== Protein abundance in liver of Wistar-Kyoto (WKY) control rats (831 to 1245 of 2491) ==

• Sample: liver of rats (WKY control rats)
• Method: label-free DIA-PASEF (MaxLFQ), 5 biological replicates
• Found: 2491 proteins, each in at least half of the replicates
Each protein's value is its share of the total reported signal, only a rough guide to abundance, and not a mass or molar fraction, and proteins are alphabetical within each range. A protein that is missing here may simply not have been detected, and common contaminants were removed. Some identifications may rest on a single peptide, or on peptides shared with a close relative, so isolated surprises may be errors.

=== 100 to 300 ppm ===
APOBEC1 complementation factor (A1cf); Arylacetamide deacetylase (Aadac); Bile salt export pump (Abcb11); Iron-sulfur clusters transporter ABCB7, mitochondrial (Abcb7); ATP-binding cassette sub-family C member 6 (Abcc6); Acetyl-CoA carboxylase 1 (Acaca); Acyl-CoA-binding domain-containing protein 5 (Acbd5); Acyl-coenzyme A thioesterase 1 (Acot1); Cytosolic acyl coenzyme A thioester hydrolase (Acot7); Low molecular weight phosphotyrosine protein phosphatase (Acp1); Lysosomal acid phosphatase (Acp2); Long-chain-fatty-acid--CoA ligase 4 (Acsl4); Alpha-centractin (Actr1a).
Actin-related protein 2 (Actr2); N-acyl-aromatic-L-amino acid amidohydrolase (carboxylate-forming) (Acy3); Adenylate cyclase type 8 (Adcy8); Acireductone dioxygenase (Adi1); Guanidino acid hydrolase, mitochondrial (Agmat); Angiotensinogen (Agt); Alanine--glyoxylate aminotransferase 2, mitochondrial (Agxt2); Aldo-keto reductase family 1 member B1 (Akr1b1); 1,5-anhydro-D-fructose reductase (Akr1e2); CD166 antigen (Alcam); Aldehyde dehydrogenase family 16 member A1 (Aldh16a1); Aldehyde dehydrogenase, cytosolic 1 (Aldh1a7); Acidic leucine-rich nuclear phosphoprotein 32 family member B (Anp32b).
Annexin A1 (Anxa1); Annexin A2 (Anxa2); AP-2 complex subunit alpha-2 (Ap2a2); AP-2 complex subunit beta (Ap2b1); AP-2 complex subunit mu (Ap2m1); Acylamino-acid-releasing enzyme (Apeh); Adipocyte plasma membrane-associated protein (Apmap); Apolipoprotein A-IV (Apoa4); Apolipoprotein C-I (Apoc1); Apolipoprotein C-II (Apoc2); Apolipoprotein C-III (Apoc3); Apolipoprotein C-IV (Apoc4); Beta-2-glycoprotein 1 (Apoh).
ADP-ribosylation factor 4 (Arf4); ADP-ribosylation factor 5 (Arf5); ADP-ribosylation factor 6 (Arf6); Actin-related protein 2/3 complex subunit 2 (Arpc2); Actin-related protein 2/3 complex subunit 5-like protein (Arpc5l); Acid ceramidase (Asah1); Isoaspartyl peptidase/L-asparaginase (Asrgl1); ATPase family AAA domain-containing protein 3A (Atad3a); Sodium/potassium-transporting ATPase subunit beta-3 (Atp1b3); V-type proton ATPase subunit B, brain isoform (Atp6v1b2); V-type proton ATPase subunit F (Atp6v1f); BRISC and BRCA1-A complex member 1 (Babam1); Barrier-to-autointegration factor (Banf1).
Apoptosis regulator BAX (Bax); Branched-chain alpha-ketoacid dehydrogenase kinase (Bckdk); BET1 homolog (Bet1); Biliverdin reductase A (Blvra); Bone marrow stromal antigen 2 (Bst2); eIF5-mimic protein 2 (Bzw1); Complement C4 (C4); Caprin-1 (Caprin1); F-actin-capping protein subunit alpha-2 (Capza2); Caveolae-associated protein 2 (Cavin2); CD302 antigen (Cd302); Leukocyte surface antigen CD47 (Cd47); Hsp90 co-chaperone Cdc37 (Cdc37).
Cadherin-2 (Cdh2); Cysteine dioxygenase type 1 (Cdo1); Protein CDV3 homolog (Cdv3); Acylcarnitine hydrolase (Ces2c); Pyrethroid hydrolase Ces2e (Ces2e); Charged multivesicular body protein 5 (Chmp5); Creatine kinase B-type (Ckb); Creatine kinase S-type, mitochondrial (Ckmt2); ATP-dependent clpX-like chaperone, mitochondrial (Clpx); Clusterin (Clu); Citramalyl-CoA lyase, mitochondrial (Clybl); N-acylneuraminate cytidylyltransferase (Cmas); Calponin-3 (Cnn3).
Collagen alpha-1(I) chain (Col1a1); Collagen alpha-2(I) chain (Col1a2); Coatomer subunit beta' (Copb2); Coatomer subunit gamma-1 (Copg1); COP9 signalosome complex subunit 2 (Cops2); COP9 signalosome complex subunit 3 (Cops3); Ubiquinone biosynthesis monooxygenase COQ6, mitochondrial (Coq6); Coronin-1B (Coro1b); Coactosin-like protein (Cotl1); Cytochrome c oxidase subunit 7A2, mitochondrial (Cox7a2); Cytochrome c oxidase subunit 7C, mitochondrial (Cox7c); Copine-9 (Cpne9); Oxygen-dependent coproporphyrinogen-III oxidase, mitochondrial (Cpox).
Complement component receptor 1-like protein (Cr1l); Cysteine-rich protein 1 (Crip1); Cystatin-B (Cstb); Catenin beta-1 (Ctnnb1); Dipeptidyl peptidase 1 (Ctsc); Pro-cathepsin H (Ctsh); Cathepsin Z (Ctsz); Cytochrome b5 type B (Cyb5b); Sterol 26-hydroxylase, mitochondrial (Cyp27a1); Cytochrome P450 2A2 (Cyp2a2); Cytochrome P450 2C55 (Cyp2c55); Cytochrome P450 3A1 (Cyp3a1); Cytochrome P450 4V2 (Cyp4v2).
D-2-hydroxyglutarate dehydrogenase, mitochondrial (D2hgdh); Dolichyl-diphosphooligosaccharide--protein glycosyltransferase subunit DAD1 (Dad1); Drebrin-like protein (Dbnl); Dynactin subunit 2 (Dctn2); Spliceosome RNA helicase Ddx39b (Ddx39b); Peroxisomal 2,4-dienoyl-CoA reductase [(3E)-enoyl-CoA-producing] (Decr2); Protein DEK (Dek); 7-dehydrocholesterol reductase (Dhcr7); Dihydroorotate dehydrogenase (quinone), mitochondrial (Dhodh); Dehydrogenase/reductase SDR family member 4 (Dhrs4); Dehydrogenase/reductase SDR family member 7B (Dhrs7b); DnaJ homolog subfamily A member 2 (Dnaja2); DnaJ homolog subfamily B member 11 (Dnajb11).
Dynamin-2 (Dnm2); Dipeptidase 1 (Dpep1); Dipeptidyl peptidase 3 (Dpp3); Protein dpy-30 homolog (Dpy30); Dihydropyrimidinase-related protein 2 (Dpysl2); Ethylmalonyl-CoA decarboxylase (Echdc1); EF-hand domain-containing protein D2 (Efhd2); Eukaryotic translation initiation factor 1A (Eif1a); Eukaryotic translation initiation factor 3 subunit C (Eif3c); Eukaryotic translation initiation factor 3 subunit J (Eif3j); Eukaryotic translation initiation factor 4H (Eif4h); ELAV-like protein 1 (Elavl1); Elongin-C (Eloc).
Elongator complex protein 1 (Elp1); Ectonucleotide pyrophosphatase/phosphodiesterase family member 1 (Enpp1); Ectonucleotide pyrophosphatase/phosphodiesterase family member 3 (Enpp3); Ectonucleoside triphosphate diphosphohydrolase 5 (Entpd5); Prothrombin (F2); Protein FAM136A (Fam136a); Protein FAM162A (Fam162a); Phenylalanine--tRNA ligase alpha subunit (Farsa); Small ribosomal subunit protein eS30 (Fau); F-box only protein 6 (Fbxo6); IgG receptor FcRn large subunit p51 (Fcgrt); Squalene synthase (Fdft1); NADPH:adrenodoxin oxidoreductase, mitochondrial (Fdxr).
Fetuin-B (Fetub); Fibrinogen gamma chain (Fgg); Peptidyl-prolyl cis-trans isomerase FKBP4 (Fkbp4); Peptidyl-prolyl cis-trans isomerase FKBP8 (Fkbp8); Flavin-containing monooxygenase 1 (Fmo1); Far upstream element-binding protein 1 (Fubp1); Galactose-1-phosphate uridylyltransferase (Galt); GTP cyclohydrolase 1 feedback regulatory protein (Gchfr); Glucokinase regulatory protein (Gckr); Glutamate--cysteine ligase regulatory subunit (Gclm); Rab GDP dissociation inhibitor alpha (Gdi1); ATPase Get3 (Get3); Vitamin K-dependent gamma-carboxylase (Ggcx).
Glyoxalase domain-containing protein 4 (Glod4); Glutaredoxin-1 (Glrx); Glutaredoxin-3 (Glrx3); Glutaminase kidney isoform, mitochondrial (Gls); Mannose-1-phosphate guanylyltransferase regulatory subunit alpha (Gmppa); Guanine nucleotide-binding protein G(s) subunit alpha isoforms XLas (Gnas); Golgi SNAP receptor complex member 2 (Gosr2); Glutathione S-transferase A6 (Gsta6); Glutathione S-transferase Mu 4 (Gstm4); Glutathione S-transferase P (Gstp1); Glycogenin-1 (Gyg1); Histone H1.5 (H1-5); 3-hydroxyisobutyryl-CoA hydrolase, mitochondrial (Hibch).
High mobility group protein B2 (Hmgb2); Hydroxymethylglutaryl-CoA synthase, cytoplasmic (Hmgcs1); High mobility group nucleosome-binding domain-containing protein 3 (Hmgn3); High mobility group nucleosome-binding domain-containing protein 5 (Hmgn5); Heme oxygenase 2 (Hmox2); Heterogeneous nuclear ribonucleoprotein C (Hnrnpc); Heterogeneous nuclear ribonucleoprotein D-like (Hnrnpdl); Heterogeneous nuclear ribonucleoprotein H (Hnrnph1); Heat shock factor-binding protein 1 (Hsbp1); 17-beta-hydroxysteroid dehydrogenase type 6 (Hsd17b6); Hydroxysteroid dehydrogenase-like protein 2 (Hsdl2); Heat shock 70 kDa protein 13 (Hspa13); Isocitrate dehydrogenase [NAD] subunit alpha, mitochondrial (Idh3a).
Isocitrate dehydrogenase [NAD] subunit beta, mitochondrial (Idh3B); Scaffold protein ILK (Ilk); Immunity-related GTPase family M protein (Irgm); Isochorismatase domain-containing protein 1 (Isoc1); Isochorismatase domain-containing protein 2 (Isoc2); Integrin alpha-1 (Itga1); Integrin beta-1 (Itgb1); Integrin beta-3 (Itgb3); Inosine triphosphate pyrophosphatase (Itpa); Lysine--tRNA ligase (Kars1); Glycine N-acyltransferase-like protein Keg1 (Keg1); Kinesin-1 heavy chain (Kif5b); Kelch-like protein 41 (Klhl41).
Kininogen-1 (Kng1); Galectin-1 (Lgals1); Galectin-9 (Lgals9); Legumain (Lgmn); Lysosomal acid lipase/cholesteryl ester hydrolase (Lipa); Prelamin-A/C (Lmna); Lon protease homolog 2, peroxisomal (Lonp2); Prolow-density lipoprotein receptor-related protein 1 (Lrp1); Leucine-rich PPR motif-containing protein, mitochondrial (Lrpprc); Leucine-rich repeat flightless-interacting protein 2 (Lrrfip2); Lanosterol synthase (Lss); Leukotriene A-4 hydrolase (Lta4h); Acyl-protein thioesterase 2 (Lypla2).
Protein LZIC (Lzic); Microtubule-actin cross-linking factor 1 (Macf1); T-kininogen 1 (Map1); Mitogen-activated protein kinase 14 (Mapk14); Mitochondrial antiviral-signaling protein (Mavs); Mannose-binding protein A (Mbl1); Mannose-binding protein C (Mbl2); Muscleblind-like protein 2 (Mbnl2); Malignant T-cell-amplified sequence 1 (Mcts1); NADP-dependent malic enzyme (Me1); Enoyl-[acyl-carrier-protein] reductase, mitochondrial (Mecr); LRP chaperone MESD (Mesd); Monoglyceride lipase (Mgll).
Malonyl-CoA decarboxylase, mitochondrial (Mlycd); Macrophage-expressed gene 1 protein (Mpeg1); Methylthioribose-1-phosphate isomerase (Mri1); Large ribosomal subunit protein mL40 (Mrpl40); ATP synthase F(0) complex subunit 8 (Mt-atp8); NADH-ubiquinone oxidoreductase chain 2 (Mt-nd2); NADH-ubiquinone oxidoreductase chain 4 (Mt-nd4); Mitochondrial fission regulator 1-like (Mtfr1l); Major vault protein (Mvp); Myosin-7 (Myh7); Myosin regulatory light chain 11 (Myl11); Myosin regulatory light chain 12B (Myl12b); Unconventional myosin-Ib (Myo1b).
Alpha-N-acetylgalactosaminidase (Naga); Nucleosome assembly protein 1-like 4 (Nap1l4); Alpha-soluble NSF attachment protein (Napa); Nicotinate phosphoribosyltransferase (Naprt); Arylamine N-acetyltransferase 1 (Nat1); N-acetyltransferase 8 (Nat8); ATP-dependent (S)-NAD(P)H-hydrate dehydratase (Naxd); Nucleolin (Ncl); NADH dehydrogenase [ubiquinone] 1 alpha subcomplex subunit 10, mitochondrial (Ndufa10); Nuclear factor 1 A-type (Nfia); Cysteine desulfurase (Nfs1); Na(+)/H(+) exchange regulatory cofactor NHE-RF2 (Nherf2); Nucleoside diphosphate kinase A (Nme1).
Glycylpeptide N-tetradecanoyltransferase 1 (Nmt1); NAD(P)H dehydrogenase [quinone] 1 (Nqo1); Ribosyldihydronicotinamide dehydrogenase [quinone] (Nqo2); Cytosolic Fe-S cluster assembly factor NUBP2 (Nubp2); Nuclear migration protein nudC (Nudc); Protein numb homolog (Numb); OCIA domain-containing protein 1 (Ociad1); Obg-like ATPase 1 (Ola1); Osteoclast-stimulating factor 1 (Ostf1); Histone H2A type 1 (P02262); Ig lambda-2 chain C region (P20767); Urinary protein 2 (P81828); Proliferation-associated protein 2G4 (Pa2g4).
Platelet-activating factor acetylhydrolase IB subunit alpha1 (Pafah1b3); Bifunctional phosphoribosylaminoimidazole carboxylase/phosphoribosylaminoimidazole succinocarboxamide synthetase (Paics); Palmdelphin (Palmd); Alpha-parvin (Parva); Programmed cell death 6-interacting protein (Pdcd6ip); Pyruvate dehydrogenase E1 component subunit alpha, testis-specific form, mitochondrial (Pdha2); PDZ and LIM domain protein 5 (Pdlim5); Na(+)/H(+) exchange regulatory cofactor NHE-RF3 (Pdzk1); Astrocytic phosphoprotein PEA-15 (Pea15); Xaa-Pro dipeptidase (Pepd); Peroxisomal targeting signal 1 receptor (Pex5); Prefoldin subunit 2 (Pfdn2); Phosphatidylinositol-binding clathrin assembly protein (Picalm).
Polymeric immunoglobulin receptor (Pigr); Phosphatidylinositol 5-phosphate 4-kinase type-2 gamma (Pip4k2c); 1-phosphatidylinositol 4,5-bisphosphate phosphodiesterase gamma-2 (Plcg2); Plectin (Plec); Plasminogen (Plg); DNA polymerase epsilon subunit 3 (Pole3); Peptidyl-prolyl cis-trans isomerase D (Ppid); Protein phosphatase 1A (Ppm1a); Protein phosphatase 1B (Ppm1b); Serine/threonine-protein phosphatase PP1-alpha catalytic subunit (Ppp1ca); Protein phosphatase inhibitor 2 (Ppp1r2); Serine/threonine-protein phosphatase 2A catalytic subunit beta isoform (Ppp2cb); Guanine nucleotide-exchange factor SEC12 (Preb).
Prolyl endopeptidase (Prep); cAMP-dependent protein kinase type I-alpha regulatory subunit (Prkar1a); cAMP-dependent protein kinase type II-alpha regulatory subunit (Prkar2a); cAMP-dependent protein kinase type II-beta regulatory subunit (Prkar2b); Hydroxyproline dehydrogenase (Prodh2); Protein PRRC1 (Prrc1); Peroxiredoxin-like 2A (Prxl2a); Proteasome subunit alpha type-4 (Psma4); Proteasome subunit alpha type-5 (Psma5); Proteasome subunit alpha type-6 (Psma6); Proteasome subunit alpha type-7 (Psma7); Proteasome subunit beta type-3 (Psmb3); Proteasome subunit beta type-4 (Psmb4).
Proteasome subunit beta type-7 (Psmb7); Proteasome subunit beta type-9 (Psmb9); 26S proteasome non-ATPase regulatory subunit 1 (Psmd1); 26S proteasome non-ATPase regulatory subunit 11 (Psmd11); 26S proteasome non-ATPase regulatory subunit 13 (Psmd13); 26S proteasome non-ATPase regulatory subunit 2 (Psmd2); Proteasome inhibitor PI31 subunit (Psmf1); Phosphoserine phosphatase (Psph); Prostaglandin reductase 2 (Ptgr2); Transcriptional activator protein Pur-alpha (Pura); Peroxisomal membrane protein 2 (Pxmp2); Paxillin (Pxn); Pyrroline-5-carboxylate reductase 3 (Pycr3).
Pyridine nucleotide-disulfide oxidoreductase domain-containing protein 2 (Pyroxd2); UPF0598 protein C8orf82 homolog (Q642A4); Bombesin receptor-activated protein C6orf89 homolog (Q6P6G2); Nicotinate-nucleotide pyrophosphorylase [carboxylating] (Qprt); Ras-related protein Rab-11B (Rab11b); Ras-related protein Rab-14 (Rab14); Ras-related protein Rab-18 (Rab18); Ras-related protein Rab-2A (Rab2a); Ras-related protein Rab-5A (Rab5a); Ras-related protein Rab-6A (Rab6a); Ras-related C3 botulinum toxin substrate 1 (Rac1); Arginine--tRNA ligase, cytoplasmic (Rars1); Retinol-binding protein 4 (Rbp4).
Receptor expression-enhancing protein 6 (Reep6); Regulator of microtubule dynamics protein 2 (Rmdn2); Regulator of microtubule dynamics protein 3 (Rmdn3); Large ribosomal subunit protein eL28 (Rpl28); Large ribosomal subunit protein eL30 (Rpl30); Large ribosomal subunit protein uL29 (Rpl35); Small ribosomal subunit protein uS10 (Rps20); Small ribosomal subunit protein eS26 (Rps26); RNA-splicing ligase RtcB homolog (Rtcb); Protein S100-A9 (S100a9); SAP domain-containing ribonucleoprotein (Sarnp); Serine--tRNA ligase, cytoplasmic (Sars1); Scavenger receptor class B member 1 (Scarb1).
Lysosome membrane protein 2 (Scarb2); Secernin-2 (Scrn2); Succinate dehydrogenase [ubiquinone] cytochrome b small subunit, mitochondrial (Sdhd); Protein SEC13 homolog (Sec13); SEC14-like protein 3 (Sec14l3); Protein transport protein Sec16B (Sec16b); Protein transport protein Sec31A (Sec31a); Protein transport protein Sec61 subunit alpha isoform 1 (Sec61a1); Selenoprotein F (Selenof); Thioredoxin reductase-like selenoprotein T (Selenot); Septin-2 (Septin2); Serine protease inhibitor A3N (Serpina3n); Corticosteroid-binding globulin (Serpina6).
Protein SET (Set); Sphingosine-1-phosphate lyase 1 (Sgpl1); Shiftless antiviral inhibitor of ribosomal frameshifting protein homolog (Shfl); S-phase kinase-associated protein 1 (Skp1); Monocarboxylate transporter 1 (Slc16a1); Solute carrier family 22 member 7 (Slc22a7); Mitochondrial 2-oxoglutarate/malate carrier protein (Slc25a11); Mitochondrial coenzyme A transporter SLC25A42 (Slc25a42); Sulfate anion transporter 1 (Slc26a1); Sodium-coupled neutral amino acid transporter 3 (Slc38a3); Solute carrier family 22 member 18 (Slc67a1); Cationic amino acid transporter 2 (Slc7a2); Solute carrier organic anion transporter family member 1A1 (Slco1a1).
Spectrin beta chain, non-erythrocytic 2 (Sptbn2); Single-stranded DNA-binding protein, mitochondrial (Ssbp1); Translocon-associated protein subunit gamma (Ssr3); Stabilin-2 (Stab2); Metalloreductase STEAP3 (Steap3); Stromal interaction molecule 1 (Stim1); Syntaxin-7 (Stx7); Syntaxin-8 (Stx8); Sulfotransferase 1C2A (Sult1c2a); Small ubiquitin-related modifier 3 (Sumo3); Heterogeneous nuclear ribonucleoprotein Q (Syncrip); Synaptojanin-2-binding protein (Synj2bp); Threonine synthase-like 2 (Thnsl2).
Mitochondrial import inner membrane translocase subunit TIM44 (Timm44); Calcium load-activated calcium channel (Tmco1); Transmembrane emp24 domain-containing protein 2 (Tmed2); Transmembrane emp24 domain-containing protein 5 (Tmed5); Transmembrane emp24 domain-containing protein 7 (Tmed7); Voltage-gated monoatomic cation channel TMEM109 (Tmem109); Transmembrane protein 126A (Tmem126a); Troponin I, cardiac muscle (Tnni3); Troponin T, cardiac muscle (Tnnt2); Mitochondrial import receptor subunit TOM22 homolog (Tomm22); Mitochondrial import receptor subunit TOM70 (Tomm70); Thiopurine S-methyltransferase (Tpmt); Heat shock protein 75 kDa, mitochondrial (Trap1).
U5 small nuclear ribonucleoprotein TSSC4 (Tssc4); Trans-Golgi network integral membrane protein TGN38 (Ttgn1); Tubulin beta-3 chain (Tubb3); Thioredoxin domain-containing protein 12 (Txndc12); Thioredoxin reductase 2, mitochondrial (Txnrd2); Ubiquitin-conjugating enzyme E2 variant 2 (Ube2v2); Ubiquilin-1 (Ubqln1); UBX domain-containing protein 1 (Ubxn1); UBX domain-containing protein 4 (Ubxn4); Ubiquitin carboxyl-terminal hydrolase isozyme L3 (Uchl3); Ubiquitin-fold modifier-conjugating enzyme 1 (Ufc1); E3 UFM1-protein ligase 1 (Ufl1); Ubiquitin carboxyl-terminal hydrolase 10 (Usp10).
Protein VAC14 homolog (Vac14); Vesicle-associated membrane protein 8 (Vamp8); Vesicle-associated membrane protein-associated protein B (Vapb); Valine--tRNA ligase (Vars1); Vitamin K epoxide reductase complex subunit 1 (Vkorc1); Vacuolar protein sorting-associated protein 26A (Vps26a); Tryptophan--tRNA ligase, cytoplasmic (Wars1); WASH complex subunit 2 (Washc2); Xaa-Pro aminopeptidase 1 (Xpnpep1); Y-box-binding protein 3 (Ybx3); 14-3-3 protein theta (Ywhaq); Zinc finger CCCH domain-containing protein 15 (Zc3h15).